# ARF1 (ADP ribosylation factor 1), Equus caballus

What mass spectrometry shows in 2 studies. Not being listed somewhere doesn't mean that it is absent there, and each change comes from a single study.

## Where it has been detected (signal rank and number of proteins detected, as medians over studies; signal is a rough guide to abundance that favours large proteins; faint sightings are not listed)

  left atrium — rank 470 of 3100 (1 study)
  synovial fluid — rank 230 of 670 (1 study)
  right atrium — rank 500 of 3000 (1 study)
  left ventricle — rank 560 of 2700 (1 study)